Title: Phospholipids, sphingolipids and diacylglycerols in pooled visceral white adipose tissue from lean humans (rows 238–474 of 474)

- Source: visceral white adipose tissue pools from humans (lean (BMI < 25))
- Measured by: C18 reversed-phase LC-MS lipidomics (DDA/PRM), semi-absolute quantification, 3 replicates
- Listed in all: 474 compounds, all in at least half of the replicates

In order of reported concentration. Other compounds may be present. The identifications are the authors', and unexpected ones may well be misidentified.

- Cer 18:1;O/24:0
- PI 16:0_20:4
- LPE 16:0
- DG 32:2
- PI 18:1_18:1
- DG 18:0_18:2
- PC P-17:0_18:2
- PE O-16:0_22:4
- PE P-40:3
- Hex3Cer 18:1;O2/22:0
- DG 30:1
- PC 17:1_18:2
- DG 30:2
- PC 18:0_18:0
- Cer 36:1;O2
- PC 18:2_20:3
- PE 18:2_20:4
- PC 15:0_16:1
- Cer 18:1;O/18:0
- LPC 16:1
- PC O-18:1_20:3
- PE 16:0_18:0
- PC O-16:0_14:0
- SM 41:3;O2
- PC O-18:0_20:3
- Cer 18:2;O2/22:0
- LPC O-16:0
- PC 14:0_20:4
- Hex1Cer 18:1;O2/23:0
- PE 16:0_22:4
- Hex3Cer 18:1;O2/24:0
- PE O-16:0_18:1
- Cer 18:2;O2/23:0
- Cer 18:1;O/23:0
- Hex1Cer 18:1;O2/16:0
- PE O-18:0_18:1
- PC 20:3_20:4
- Cer 16:1;O2/22:0 or Cer 18:1;O2/20:0
- PE P-22:1_18:1
- DG 15:0_16:0
- PE 18:1_22:1
- SM 43:3;O2
- LPC 20:2
- Cer 19:1;O2/22:0
- PI 18:1_18:2
- PE 17:0_18:2
- DG 16:1_18:2
- SM 37:1;O2
- PC 14:0_14:0
- PE 18:0_20:5
- LPC 15:0
- LPC O-18:1
- SM 35:2;O2
- SM 44:3;O2
- LPC 17:0
- LPC P-18:1
- DG 16:0_18:0
- DG 28:1
- Hex3Cer 18:1;O2/24:1
- PC 17:0_18:0
- DG 36:4
- PC 14:0_15:0
- LPC 20:3
- Cer 18:2;O2/20:0
- DG 18:0_20:4
- PE P-17:0_20:5
- DG 38:5
- SM 33:0;O2
- PC O-17:0_20:4
- Hex2Cer 18:1;O2/23:0
- PE P-15:0_18:1 or PE P-16:0_17:1 or PE P-17:0_16:1
- Cer 18:1;O/16:0
- SM 32:2;O2
- LPC P-18:0
- SM 44:1;O2
- DG 28:0
- SM 36:3;O2
- Hex2Cer 18:1;O2/20:0
- Cer 16:1;O2/24:1
- DG 18:1_20:1
- Cer 18:1;O/24:2
- DG 16:0_20:3
- PI 16:0_18:1
- PE P-16:1_18:2
- PI 18:1_20:3
- PE P-24:1_18:2
- DG 12:0_14:0
- PC 18:2_18:3
- LPC 22:6
- PC P-16:1_20:4
- Hex1Cer 18:1;O2/22:0;O
- Cer 39:1;O2
- PE 17:1_20:4
- PE P-24:1_18:1
- PI 18:0_20:5
- Cer 18:0;O2/16:0
- LPE 20:1
- SM 41:0;O2
- LPC 20:1
- LPC 14:0
- DG 16:0_18:3
- PI 18:0_20:3
- LPE 20:3
- Cer 18:0;O/16:0
- Hex1Cer 18:2;O2/22:0
- Cer 18:2;O2/18:0
- SM 37:2;O2
- SM 31:1;O2
- PI 16:0_18:2
- DG 35:2
- PI 18:0_18:2
- Cer 17:1;O2/16:0
- DG 16:0_20:4
- SM 39:2;O2
- Cer 18:1;O/14:0
- Cer 37:1;O2
- DG 16:0_19:1
- PE P-20:0_22:4
- Cer 17:1;O2/24:1
- Hex2Cer 18:2;O2/16:0
- Hex3Cer 18:1;O2/23:0
- LPC O-24:0
- Hex2Cer 18:1;O2/18:0
- DG 16:0_17:0
- PI 17:0_20:4
- Cer 19:1;O2/24:1
- PE 16:1_20:4
- LPC O-18:0
- PG 18:0_18:1
- DG 14:1_18:2
- PI 18:0_18:1
- Cer 18:1;O/21:0
- Hex2Cer 18:1;O2/22:0
- Cer 18:0;O/22:0
- Cer 18:2;O2/24:2
- Cer 18:0;O/24:1
- DG 38:4
- Cer 18:0;O/18:0
- PE P-20:1_22:6
- SM 33:2;O2
- DG 17:0_18:1
- DG 40:6
- Cer 18:2;O2/14:0
- DG 18:0_18:0
- PI 16:1_18:1
- Hex1Cer 18:0;O3/24:1
- Cer 18:1;O2/25:1
- Cer 18:0;O/20:0
- Cer 18:0;O2/22:0
- DG 16:0_22:6
- Cer 18:1;O2/26:1
- PI 16:0_20:3
- LPC 20:5
- Cer 19:1;O2/24:0
- PE P-14:0_20:4
- LPE 20:2
- Hex3Cer 18:1;O2/20:0
- PG 18:1_20:4
- DG 15:0_18:1
- Cer 18:0;O2/24:0
- DG 32:3
- DG 15:0_18:2
- DG 16:0_22:4
- Cer 40:3;O2
- DG 31:1
- PE P-18:2_20:4
- LPC 20:0
- Cer 18:2;O2/25:1
- LPE 20:5
- Cer 18:2;O2/26:1
- Cer 19:0;O/22:0
- DG 18:2_20:0
- Cer 17:1;O2/14:0
- LPC 17:1
- LPC 22:4
- Cer 18:1;O/19:0
- PE 16:1_16:1
- PE 14:0_18:2
- DG 18:1_22:1
- DG 12:0_18:3
- Cer 18:0;O/24:0
- Cer 18:2;O2/23:1
- LPE O-18:0
- PI 18:0_22:4
- DG 38:6
- DG 18:2_18:3
- DG 18:1_19:1
- Cer 20:1;O2/22:0
- DG 16:1_18:3
- LPE O-16:0
- LPC 19:0
- Cer 35:1;O2
- Hex1Cer 18:1;O2/24:1;O
- Cer 18:0;O2/23:0
- Cer 19:0;O/24:0
- Cer 19:0;O/23:0
- Cer 18:0;O/23:0
- Cer 18:2;O/20:0
- PG 16:0_20:4
- LPC 24:0
- DG 17:1_18:2
- Cer 18:1;O/18:1
- DG 40:5
- DG 16:1_20:4 or DG 14:0_22:5
- DG 18:2_22:1
- DG 18:2_20:3
- DG 33:2
- Cer 18:2;O/22:0
- DG 18:2_22:5
- Hex1Cer 18:1;O2/24:0;O
- DG 14:1_22:5
- LPC 19:1
- Cer 18:2;O2/15:0
- Cer 18:1;O2/26:0
- DG 10:0_18:2
- DG 18:2_22:6
- LPC 22:5
- DG 14:0_22:6
- Cer 18:0;O2/14:0
- PG 18:2_18:2
- PI 18:0_22:6
- Cer 18:0;O3/24:1
- Cer 18:0;O3/24:0
- DG 16:0_20:5
- LPC 22:1
- DG 16:1_22:6
- LPC O-20:1
- Cer 18:0;O3/22:0
- PC P-18:2_20:5
- DG 14:0_20:4
- Cer 18:0;O3/26:0;O
- Cer 18:0;O3/24:0;O
- DG 16:1_20:5
- Cer 20:0;O3/26:0;O
- Cer 17:0;O/16:0
- Cer 18:1;O/12:0
- Hex1Cer 18:1;O2/23:0;O